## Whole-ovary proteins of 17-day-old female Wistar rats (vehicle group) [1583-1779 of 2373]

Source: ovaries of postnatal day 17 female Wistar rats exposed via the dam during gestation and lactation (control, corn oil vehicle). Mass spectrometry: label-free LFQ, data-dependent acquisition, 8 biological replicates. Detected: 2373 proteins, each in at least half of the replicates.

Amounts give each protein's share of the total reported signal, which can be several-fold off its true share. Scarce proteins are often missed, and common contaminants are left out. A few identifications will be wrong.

{"rank": 1583, "gene": "Col5a1", "amount (ppm)": 35, "detected_in": "8/8"}
{"rank": 1584, "gene": "Nckap1", "amount (ppm)": 35, "detected_in": "8/8"}
{"rank": 1585, "gene": "Pdlim5", "amount (ppm)": 35, "detected_in": "8/8"}
{"rank": 1586, "gene": "Msn", "amount (ppm)": 34, "detected_in": "5/8"}
{"rank": 1587, "gene": "Dbnl", "amount (ppm)": 34, "detected_in": "8/8"}
{"rank": 1588, "gene": "Tefm", "amount (ppm)": 34, "detected_in": "8/8"}
{"rank": 1589, "gene": "Hmbs", "amount (ppm)": 34, "detected_in": "6/8"}
{"rank": 1590, "gene": "Pfdn2", "amount (ppm)": 34, "detected_in": "8/8"}
{"rank": 1591, "gene": "Thoc6", "amount (ppm)": 34, "detected_in": "8/8"}
{"rank": 1592, "gene": "Larp1", "amount (ppm)": 34, "detected_in": "8/8"}
{"rank": 1593, "gene": "Pdcd11", "amount (ppm)": 34, "detected_in": "8/8"}
{"rank": 1594, "gene": "Pef1", "amount (ppm)": 34, "detected_in": "8/8"}
{"rank": 1595, "gene": "Cnot1", "amount (ppm)": 34, "detected_in": "8/8"}
{"rank": 1596, "gene": "Dhrs1", "amount (ppm)": 34, "detected_in": "8/8"}
{"rank": 1597, "gene": "Gpd1", "amount (ppm)": 34, "detected_in": "7/8"}
{"rank": 1598, "gene": "Gnl1", "amount (ppm)": 34, "detected_in": "8/8"}
{"rank": 1599, "gene": "Chtop", "amount (ppm)": 34, "detected_in": "8/8"}
{"rank": 1600, "gene": "Adh1", "amount (ppm)": 34, "detected_in": "6/8"}
{"rank": 1601, "gene": "Ddx50", "amount (ppm)": 34, "detected_in": "7/8"}
{"rank": 1602, "gene": "Pml", "amount (ppm)": 34, "detected_in": "7/8"}
{"rank": 1603, "gene": "Rnmt", "amount (ppm)": 34, "detected_in": "8/8"}
{"rank": 1604, "gene": "Gpx3", "amount (ppm)": 34, "detected_in": "8/8"}
{"rank": 1605, "gene": "Arhgef1", "amount (ppm)": 33, "detected_in": "7/8"}
{"rank": 1606, "gene": "Tpm4", "amount (ppm)": 33, "detected_in": "7/8"}
{"rank": 1607, "gene": "Nploc4", "amount (ppm)": 33, "detected_in": "8/8"}
{"rank": 1608, "gene": "Taf15", "amount (ppm)": 33, "detected_in": "8/8"}
{"rank": 1609, "gene": "Mgst3", "amount (ppm)": 33, "detected_in": "8/8"}
{"rank": 1610, "gene": "Pigt", "amount (ppm)": 33, "detected_in": "8/8"}
{"rank": 1611, "gene": "Lamp1", "amount (ppm)": 33, "detected_in": "8/8"}
{"rank": 1612, "gene": "Opa1", "amount (ppm)": 33, "detected_in": "8/8"}
{"rank": 1613, "gene": "Timm44", "amount (ppm)": 33, "detected_in": "8/8"}
{"rank": 1614, "gene": "Gbe1", "amount (ppm)": 33, "detected_in": "8/8"}
{"rank": 1615, "gene": "Kyat1", "amount (ppm)": 33, "detected_in": "8/8"}
{"rank": 1616, "gene": "Coro1a", "amount (ppm)": 33, "detected_in": "8/8"}
{"rank": 1617, "gene": "Snw1", "amount (ppm)": 33, "detected_in": "8/8"}
{"rank": 1618, "gene": "Slc25a13", "amount (ppm)": 33, "detected_in": "8/8"}
{"rank": 1619, "gene": "Atxn2l", "amount (ppm)": 32, "detected_in": "8/8"}
{"rank": 1620, "gene": "Pdcd5", "amount (ppm)": 32, "detected_in": "8/8"}
{"rank": 1621, "gene": "Plcg1", "amount (ppm)": 32, "detected_in": "7/8"}
{"rank": 1622, "gene": "Ago2", "amount (ppm)": 32, "detected_in": "8/8"}
{"rank": 1623, "gene": "Sqstm1", "amount (ppm)": 32, "detected_in": "8/8"}
{"rank": 1624, "gene": "Pus7", "amount (ppm)": 32, "detected_in": "8/8"}
{"rank": 1625, "gene": "Ddx39a", "amount (ppm)": 32, "detected_in": "8/8"}
{"rank": 1626, "gene": "Akr1e2", "amount (ppm)": 32, "detected_in": "6/8"}
{"rank": 1627, "gene": "Arl8b", "amount (ppm)": 32, "detected_in": "8/8"}
{"rank": 1628, "gene": "Prxl2a", "amount (ppm)": 32, "detected_in": "8/8"}
{"rank": 1629, "gene": "Cnpy4", "amount (ppm)": 32, "detected_in": "8/8"}
{"rank": 1630, "gene": "Hdhd2", "amount (ppm)": 32, "detected_in": "8/8"}
{"rank": 1631, "gene": "Myh11", "amount (ppm)": 32, "detected_in": "7/8"}
{"rank": 1632, "gene": "Mpi", "amount (ppm)": 32, "detected_in": "8/8"}
{"rank": 1633, "gene": "Gns", "amount (ppm)": 31, "detected_in": "7/8"}
{"rank": 1634, "gene": "Ndufa12", "amount (ppm)": 31, "detected_in": "8/8"}
{"rank": 1635, "gene": "Lsm3", "amount (ppm)": 31, "detected_in": "7/8"}
{"rank": 1636, "gene": "Lrrc40", "amount (ppm)": 31, "detected_in": "8/8"}
{"rank": 1637, "gene": "Ndufb6", "amount (ppm)": 31, "detected_in": "8/8"}
{"rank": 1638, "gene": "Spryd4", "amount (ppm)": 31, "detected_in": "8/8"}
{"rank": 1639, "gene": "Sarnp", "amount (ppm)": 31, "detected_in": "8/8"}
{"rank": 1640, "gene": "Cd34", "amount (ppm)": 31, "detected_in": "8/8"}
{"rank": 1641, "gene": "Ddah1", "amount (ppm)": 31, "detected_in": "8/8"}
{"rank": 1642, "gene": "Scfd2", "amount (ppm)": 31, "detected_in": "7/8"}
{"rank": 1643, "gene": "Hsd17b11", "amount (ppm)": 31, "detected_in": "8/8"}
{"rank": 1644, "gene": "Akt2", "amount (ppm)": 31, "detected_in": "8/8"}
{"rank": 1645, "gene": "Tnc", "amount (ppm)": 31, "detected_in": "8/8"}
{"rank": 1646, "gene": "Lama1", "amount (ppm)": 31, "detected_in": "8/8"}
{"rank": 1647, "gene": "Wdr77", "amount (ppm)": 31, "detected_in": "8/8"}
{"rank": 1648, "gene": "Cpsf3", "amount (ppm)": 31, "detected_in": "8/8"}
{"rank": 1649, "gene": "Prpf6", "amount (ppm)": 31, "detected_in": "8/8"}
{"rank": 1650, "gene": "Czib", "amount (ppm)": 31, "detected_in": "8/8"}
{"rank": 1651, "gene": "Eif2b3", "amount (ppm)": 30, "detected_in": "8/8"}
{"rank": 1652, "gene": "Kank2", "amount (ppm)": 30, "detected_in": "8/8"}
{"rank": 1653, "gene": "Pdp1", "amount (ppm)": 30, "detected_in": "8/8"}
{"rank": 1654, "gene": "Mbnl2", "amount (ppm)": 30, "detected_in": "8/8"}
{"rank": 1655, "gene": "Atp6v1g1", "amount (ppm)": 30, "detected_in": "8/8"}
{"rank": 1656, "gene": "Ybx2", "amount (ppm)": 30, "detected_in": "8/8"}
{"rank": 1657, "gene": "Spr", "amount (ppm)": 30, "detected_in": "8/8"}
{"rank": 1658, "gene": "P4ha2", "amount (ppm)": 30, "detected_in": "8/8"}
{"rank": 1659, "gene": "Oga", "amount (ppm)": 30, "detected_in": "8/8"}
{"rank": 1660, "gene": "Naxd", "amount (ppm)": 30, "detected_in": "8/8"}
{"rank": 1661, "gene": "Ube2r2", "amount (ppm)": 30, "detected_in": "5/8"}
{"rank": 1662, "gene": "Snrnp40", "amount (ppm)": 30, "detected_in": "8/8"}
{"rank": 1663, "gene": "Pglyrp2", "amount (ppm)": 30, "detected_in": "8/8"}
{"rank": 1664, "gene": "Arpc5", "amount (ppm)": 30, "detected_in": "8/8"}
{"rank": 1665, "gene": "Nup98", "amount (ppm)": 30, "detected_in": "8/8"}
{"rank": 1666, "gene": "Arsl", "amount (ppm)": 30, "detected_in": "8/8"}
{"rank": 1667, "gene": "Vasp", "amount (ppm)": 30, "detected_in": "8/8"}
{"rank": 1668, "gene": "Ero1a", "amount (ppm)": 29, "detected_in": "8/8"}
{"rank": 1669, "gene": "Sirt2", "amount (ppm)": 29, "detected_in": "8/8"}
{"rank": 1670, "gene": "Inpp1", "amount (ppm)": 29, "detected_in": "8/8"}
{"rank": 1671, "gene": "Aif1l", "amount (ppm)": 29, "detected_in": "8/8"}
{"rank": 1672, "gene": "Dus3l", "amount (ppm)": 29, "detected_in": "8/8"}
{"rank": 1673, "gene": "Guk1", "amount (ppm)": 29, "detected_in": "8/8"}
{"rank": 1674, "gene": "Snx18", "amount (ppm)": 29, "detected_in": "8/8"}
{"rank": 1675, "gene": "Snx1", "amount (ppm)": 29, "detected_in": "8/8"}
{"rank": 1676, "gene": "P20767", "amount (ppm)": 29, "detected_in": "7/8"}
{"rank": 1677, "gene": "Gnpda1", "amount (ppm)": 29, "detected_in": "8/8"}
{"rank": 1678, "gene": "Pgrmc2", "amount (ppm)": 29, "detected_in": "8/8"}
{"rank": 1679, "gene": "Stat6", "amount (ppm)": 29, "detected_in": "8/8"}
{"rank": 1680, "gene": "Cars1", "amount (ppm)": 29, "detected_in": "7/8"}
{"rank": 1681, "gene": "Ufd1", "amount (ppm)": 29, "detected_in": "8/8"}
{"rank": 1682, "gene": "Ro60", "amount (ppm)": 29, "detected_in": "8/8"}
{"rank": 1683, "gene": "Csk", "amount (ppm)": 29, "detected_in": "8/8"}
{"rank": 1684, "gene": "Ctsl", "amount (ppm)": 29, "detected_in": "8/8"}
{"rank": 1685, "gene": "Zyx", "amount (ppm)": 29, "detected_in": "8/8"}
{"rank": 1686, "gene": "Naa50", "amount (ppm)": 29, "detected_in": "8/8"}
{"rank": 1687, "gene": "LOC100912815", "amount (ppm)": 29, "detected_in": "7/8"}
{"rank": 1688, "gene": "Ttc1", "amount (ppm)": 29, "detected_in": "7/8"}
{"rank": 1689, "gene": "Eps15l1", "amount (ppm)": 28, "detected_in": "8/8"}
{"rank": 1690, "gene": "Niban2", "amount (ppm)": 28, "detected_in": "7/8"}
{"rank": 1691, "gene": "Bcas2", "amount (ppm)": 28, "detected_in": "8/8"}
{"rank": 1692, "gene": "Pofut1", "amount (ppm)": 28, "detected_in": "8/8"}
{"rank": 1693, "gene": "Eps15", "amount (ppm)": 28, "detected_in": "8/8"}
{"rank": 1694, "gene": "Eml4", "amount (ppm)": 28, "detected_in": "8/8"}
{"rank": 1695, "gene": "Pqbp1", "amount (ppm)": 28, "detected_in": "7/8"}
{"rank": 1696, "gene": "Dlg1", "amount (ppm)": 28, "detected_in": "8/8"}
{"rank": 1697, "gene": "Dis3", "amount (ppm)": 28, "detected_in": "7/8"}
{"rank": 1698, "gene": "Polr1b", "amount (ppm)": 28, "detected_in": "6/8"}
{"rank": 1699, "gene": "Gnb4", "amount (ppm)": 28, "detected_in": "8/8"}
{"rank": 1700, "gene": "Nae1", "amount (ppm)": 28, "detected_in": "7/8"}
{"rank": 1701, "gene": "Grpel1", "amount (ppm)": 28, "detected_in": "8/8"}
{"rank": 1702, "gene": "Pon3", "amount (ppm)": 28, "detected_in": "8/8"}
{"rank": 1703, "gene": "Serpina3l", "amount (ppm)": 28, "detected_in": "8/8"}
{"rank": 1704, "gene": "M0RDL3", "amount (ppm)": 28, "detected_in": "8/8"}
{"rank": 1705, "gene": "Timm8a", "amount (ppm)": 28, "detected_in": "8/8"}
{"rank": 1706, "gene": "Psat1", "amount (ppm)": 28, "detected_in": "8/8"}
{"rank": 1707, "gene": "Srpra", "amount (ppm)": 28, "detected_in": "7/8"}
{"rank": 1708, "gene": "Eif5", "amount (ppm)": 28, "detected_in": "8/8"}
{"rank": 1709, "gene": "Kif13b", "amount (ppm)": 28, "detected_in": "8/8"}
{"rank": 1710, "gene": "Ints3", "amount (ppm)": 28, "detected_in": "8/8"}
{"rank": 1711, "gene": "Stk39", "amount (ppm)": 28, "detected_in": "8/8"}
{"rank": 1712, "gene": "Dr1", "amount (ppm)": 28, "detected_in": "6/8"}
{"rank": 1713, "gene": "Pofut2", "amount (ppm)": 28, "detected_in": "8/8"}
{"rank": 1714, "gene": "Pdlim7", "amount (ppm)": 27, "detected_in": "8/8"}
{"rank": 1715, "gene": "Cul5", "amount (ppm)": 27, "detected_in": "8/8"}
{"rank": 1716, "gene": "Dcun1d1", "amount (ppm)": 27, "detected_in": "8/8"}
{"rank": 1717, "gene": "Lsm14a", "amount (ppm)": 27, "detected_in": "7/8"}
{"rank": 1718, "gene": "Ostf1", "amount (ppm)": 27, "detected_in": "7/8"}
{"rank": 1719, "gene": "Rala/Ralb", "amount (ppm)": 27, "detected_in": "8/8"}
{"rank": 1720, "gene": "Lcmt1", "amount (ppm)": 27, "detected_in": "8/8"}
{"rank": 1721, "gene": "Nt5c2", "amount (ppm)": 27, "detected_in": "8/8"}
{"rank": 1722, "gene": "Nup62", "amount (ppm)": 27, "detected_in": "7/8"}
{"rank": 1723, "gene": "Rbmx", "amount (ppm)": 27, "detected_in": "8/8"}
{"rank": 1724, "gene": "Mtr", "amount (ppm)": 27, "detected_in": "8/8"}
{"rank": 1725, "gene": "Gstz1", "amount (ppm)": 27, "detected_in": "7/8"}
{"rank": 1726, "gene": "Rfc5", "amount (ppm)": 27, "detected_in": "8/8"}
{"rank": 1727, "gene": "Qsox2", "amount (ppm)": 27, "detected_in": "8/8"}
{"rank": 1728, "gene": "Gsr", "amount (ppm)": 26, "detected_in": "8/8"}
{"rank": 1729, "gene": "Lsm6", "amount (ppm)": 26, "detected_in": "8/8"}
{"rank": 1730, "gene": "Osbpl1a", "amount (ppm)": 26, "detected_in": "8/8"}
{"rank": 1731, "gene": "Galc", "amount (ppm)": 26, "detected_in": "8/8"}
{"rank": 1732, "gene": "Tfip11", "amount (ppm)": 26, "detected_in": "8/8"}
{"rank": 1733, "gene": "Sardh", "amount (ppm)": 26, "detected_in": "8/8"}
{"rank": 1734, "gene": "Zfp207", "amount (ppm)": 26, "detected_in": "8/8"}
{"rank": 1735, "gene": "Ncln", "amount (ppm)": 26, "detected_in": "8/8"}
{"rank": 1736, "gene": "Thoc5", "amount (ppm)": 26, "detected_in": "8/8"}
{"rank": 1737, "gene": "Grn", "amount (ppm)": 26, "detected_in": "8/8"}
{"rank": 1738, "gene": "Cpa1", "amount (ppm)": 26, "detected_in": "8/8"}
{"rank": 1739, "gene": "Acp6", "amount (ppm)": 26, "detected_in": "8/8"}
{"rank": 1740, "gene": "Eri3", "amount (ppm)": 26, "detected_in": "4/8"}
{"rank": 1741, "gene": "RT1-A1", "amount (ppm)": 26, "detected_in": "8/8"}
{"rank": 1742, "gene": "Slc27a1", "amount (ppm)": 26, "detected_in": "8/8"}
{"rank": 1743, "gene": "Fbln1", "amount (ppm)": 26, "detected_in": "8/8"}
{"rank": 1744, "gene": "Ppp3r1", "amount (ppm)": 26, "detected_in": "8/8"}
{"rank": 1745, "gene": "Mrps18b", "amount (ppm)": 25, "detected_in": "8/8"}
{"rank": 1746, "gene": "Nfib", "amount (ppm)": 25, "detected_in": "8/8"}
{"rank": 1747, "gene": "Pds5a", "amount (ppm)": 25, "detected_in": "8/8"}
{"rank": 1748, "gene": "Kng1", "amount (ppm)": 25, "detected_in": "8/8"}
{"rank": 1749, "gene": "Zfr", "amount (ppm)": 25, "detected_in": "8/8"}
{"rank": 1750, "gene": "Bub3", "amount (ppm)": 25, "detected_in": "8/8"}
{"rank": 1751, "gene": "Prpf4", "amount (ppm)": 25, "detected_in": "8/8"}
{"rank": 1752, "gene": "Nln", "amount (ppm)": 25, "detected_in": "7/8"}
{"rank": 1753, "gene": "Gla", "amount (ppm)": 25, "detected_in": "8/8"}
{"rank": 1754, "gene": "Dido1", "amount (ppm)": 25, "detected_in": "8/8"}
{"rank": 1755, "gene": "Aak1", "amount (ppm)": 25, "detected_in": "8/8"}
{"rank": 1756, "gene": "Tinagl1", "amount (ppm)": 25, "detected_in": "8/8"}
{"rank": 1757, "gene": "Fah", "amount (ppm)": 25, "detected_in": "5/8"}
{"rank": 1758, "gene": "Chchd2", "amount (ppm)": 25, "detected_in": "8/8"}
{"rank": 1759, "gene": "Smad5/Smad1", "amount (ppm)": 25, "detected_in": "8/8"}
{"rank": 1760, "gene": "Gba", "amount (ppm)": 25, "detected_in": "7/8"}
{"rank": 1761, "gene": "Pclo", "amount (ppm)": 25, "detected_in": "7/8"}
{"rank": 1762, "gene": "Plbd2", "amount (ppm)": 25, "detected_in": "7/8"}
{"rank": 1763, "gene": "Kif5b", "amount (ppm)": 25, "detected_in": "8/8"}
{"rank": 1764, "gene": "Impa1", "amount (ppm)": 25, "detected_in": "8/8"}
{"rank": 1765, "gene": "Xpo5", "amount (ppm)": 25, "detected_in": "7/8"}
{"rank": 1766, "gene": "Tmod3", "amount (ppm)": 25, "detected_in": "8/8"}
{"rank": 1767, "gene": "A1i3", "amount (ppm)": 25, "detected_in": "8/8"}
{"rank": 1768, "gene": "Anapc1", "amount (ppm)": 25, "detected_in": "8/8"}
{"rank": 1769, "gene": "Mgll", "amount (ppm)": 25, "detected_in": "8/8"}
{"rank": 1770, "gene": "Mmut", "amount (ppm)": 25, "detected_in": "8/8"}
{"rank": 1771, "gene": "Arsb", "amount (ppm)": 24, "detected_in": "8/8"}
{"rank": 1772, "gene": "Npc2", "amount (ppm)": 24, "detected_in": "8/8"}
{"rank": 1773, "gene": "Dnajc8", "amount (ppm)": 24, "detected_in": "7/8"}
{"rank": 1774, "gene": "Myo1d", "amount (ppm)": 24, "detected_in": "8/8"}
{"rank": 1775, "gene": "Pknox2", "amount (ppm)": 24, "detected_in": "8/8"}
{"rank": 1776, "gene": "Plcd1", "amount (ppm)": 24, "detected_in": "7/8"}
{"rank": 1777, "gene": "Dsg4", "amount (ppm)": 24, "detected_in": "8/8"}
{"rank": 1778, "gene": "Srsf9", "amount (ppm)": 24, "detected_in": "8/8"}
{"rank": 1779, "gene": "P01836", "amount (ppm)": 24, "detected_in": "4/8"}